**ggt Glutathione hydrolase proenzyme, Cupriavidus metallidurans**

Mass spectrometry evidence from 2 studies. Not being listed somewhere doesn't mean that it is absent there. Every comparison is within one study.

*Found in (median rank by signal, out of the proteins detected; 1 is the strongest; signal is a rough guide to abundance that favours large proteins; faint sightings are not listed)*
- cultured cells	#450 of 1900 (2 studies, 88 to 810)

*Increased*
- copper (24 h) vs untreated [Cupriavidus metallidurans CH34 cells in mineral water]: 4.8-fold (n=3)
- copper (5 days) vs untreated [Cupriavidus metallidurans CH34 cells in mineral water]: 4.5-fold (n=3)
- copper ions (2 days) vs untreated [Cupriavidus metallidurans CH34 cells in mineral water]: 20-fold (n=3)
- copper ions (3 days) vs untreated [Cupriavidus metallidurans CH34 cells in mineral water]: 52-fold (n=3)
- copper ions (4 days) vs untreated [Cupriavidus metallidurans CH34 cells in mineral water]: 42-fold (n=3)